Title: MED7 Mediator of RNA polymerase II transcription subunit 7 in Homo sapiens

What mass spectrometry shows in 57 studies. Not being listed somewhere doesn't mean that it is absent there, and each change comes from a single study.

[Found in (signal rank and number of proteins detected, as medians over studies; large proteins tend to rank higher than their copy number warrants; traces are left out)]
- Merkel cell carcinoma xenograft tumor (Homo sapiens with Mus musculus)	rank 4400 of 11000 (1 study)
- iPSC-derived macrophages	rank 4100 of 9100 (1 study)
- LM2 cells	rank 3800 of 7400 (1 study)
- HAP1 cells	rank 4200 of 8600 (3 studies, 3600 to 5000)
- HMC3 cells	rank 4200 of 8100 (2 studies, 3700 to 4700)
- T-ALL cells	rank 4200 of 7500 (1 study)
- cancer cell lines	rank 4000 of 6600 (1 study)
- HEK293 cells	rank 4300 of 7700 (3 studies, 4100 to 5600)
- mesenchymal stem cells	rank 4000 of 6300 (1 study)
- iPSC-derived cardiomyocytes	rank 4800 of 8600 (2 studies, 3900 to 5700)
- HUVEC	rank 4200 of 6500 (1 study)
- JJN-3 cells	rank 4900 of 8400 (1 study)
- TEX cells	rank 4400 of 6800 (1 study)
- KBM-7 cells	rank 4700 of 7500 (1 study)
- PSN1 cells	rank 5100 of 8900 (1 study)
- MCF7 and T47D cells	rank 4800 of 7400 (1 study)
- N/TERT-1 keratinocytes	rank 4600 of 6900 (1 study)
- MM.1S cells	rank 4900 of 7600 (2 studies, 4400 to 5400)
- HEK293T cells	rank 5100 of 8100 (3 studies, 3500 to 6900)
- NCI-H929 cells	rank 5200 of 8500 (1 study)
- urothelial cells (Homo sapiens with BK polyomavirus)	rank 4900 of 7500 (1 study)
- urothelial cells	rank 4900 of 7500 (1 study)
- SNU-C5 cells	rank 5200 of 8000 (1 study)
- K562 cells	rank 5300 of 8100 (1 study)
- Huh7 cells	rank 5600 of 9000 (2 studies, 4100 to 7100)
- HCT116 cells	rank 5300 of 8100 (4 studies, 2700 to 6400)
- SNU-C5 cells (Homo sapiens with Escherichia coli)	rank 5700 of 9100 (1 study)
- NALM-6 cells	rank 5400 of 8100 (1 study)
- HMy2.C1R cells	rank 5300 of 7700 (1 study)
- leukemic stem/progenitor cells	rank 5300 of 7800 (1 study)
- fibroblasts	rank 5300 of 7600 (1 study)
- RC-K8 cells	rank 5400 of 7800 (1 study)
- mobilized peripheral blood CD34+ cells	rank 5700 of 8300 (1 study)
- A549 cells (Homo sapiens with Influenza A virus)	rank 5800 of 8600 (1 study)
- HT-1080 cells	rank 6000 of 8900 (1 study)
- LS180 cells	rank 7100 of 11000 (1 study)
- MDA-MB-468 cells	rank 7100 of 11000 (1 study)
- 1321N1 cells	rank 7200 of 11000 (1 study)

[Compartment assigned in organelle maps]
- nucleus	NCI-H1568 cells, NCI-H1975 cells, NCI-H2009 cells, NCI-H727 cells, HEK293 cells
- high-density nucleosol, including ribosome	HCC827 cells, MCF7 cells, U251 cells

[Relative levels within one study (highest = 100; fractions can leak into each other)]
- MOLT-14 cells 100, Kasumi-10 cells 96, CCRF-HSB-2 cells 92, RPMI-8402 cells 88, down to TANOUE cells 54

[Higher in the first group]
- human A375 melanoma cells | vemurafenib (24 h) vs untreated | 1.5x (n=3)
- human neural stem cells differentiated in culture for 14 days vs human neural stem cells in culture | 14 days of differentiation (PBS) vs undifferentiated | 3.2x (n=3)
- human HAP1 TAP2 knockout cells | IFNγ vs untreated, in TAP2 knockout cells | 3x (n=3)
- human HEK293T cells | chronic heat stress 39 °C for 4 days vs 37 °C, Hsp90α knockout | 2.2x (n=3)
- H9 human embryonic stem cells differentiating into induced neurons by NGN2 induction | day 4 vs day 0 of neuronal differentiation | 1.4x (n=2)
- H9 human embryonic stem cells differentiating into induced neurons by NGN2 induction | day 6 vs day 0 of neuronal differentiation | 1.4x (n=2)
- human K029A melanoma cells | chronic BRAF-inhibitor resistant vs parental, both DMSO-treated | 1.3x (n=3)
- immortalized human KM155C25 skeletal muscle satellite cells | differentiation day 4 (96 h) vs proliferating myoblasts (day -1) | 1.3x (n=3)

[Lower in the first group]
- human HMC3 microglial cells | Torin2 (24 h) vs DMSO | 1.7x (n=3)
- H9 human embryonic stem cells differentiating into induced neurons by NGN2 induction | day 8 vs day 0 of neuronal differentiation | 1.4x (n=2)
- human iPSC-derived cells carrying doxycycline-inducible NGN2, cultured feeder-free | day 14 of neuronal induction vs undifferentiated iPSCs | 2x (n=3)
- human iPSC-derived cardiomyocytes | day 60 vs day 5 of maturation, wild type | quantified only in WT day 5 (n=3)
- human iPSC-derived cardiomyocytes | day 60 vs day 5 of maturation, cTnC D65A mutant | quantified only in D65A day 5 (n=3)
- human MDA-MB-231 breast cancer cells | palbociclib (7 days) vs DMSO, in serum-containing medium | 1.4x (n=2)
- human MDA-MB-231 breast cancer cells | palbociclib (7 days) vs DMSO, serum-free medium for the last 24 h | 1.4x (n=3)
- human ReNcell neural stem cells differentiated into neurons | day 8 vs day 0 of neuronal induction, 2D culture | 2.2x (n=2)
- human ReNcell neural stem cells differentiated into neurons | day 18 vs day 0 of neuronal induction, 2D culture | 3x (n=2)

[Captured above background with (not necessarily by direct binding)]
- anti-myc pull-downs from human HEK293T cells | EMC1-myc (Bpa variants) pull-down vs empty vector control | 3.4x (n=4)
- anti-HA pull-downs of the chromatin fraction from human U2OS SPT6-AID cells | HA-RPB3 pull-down vs untagged control pull-down | quantified only in HA-RPB3 control (n=3)

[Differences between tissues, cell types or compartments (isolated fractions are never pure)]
- Homo sapiens CD4+ T cells | nucleus vs cytosol, resting cells | 4.9x higher (n=3)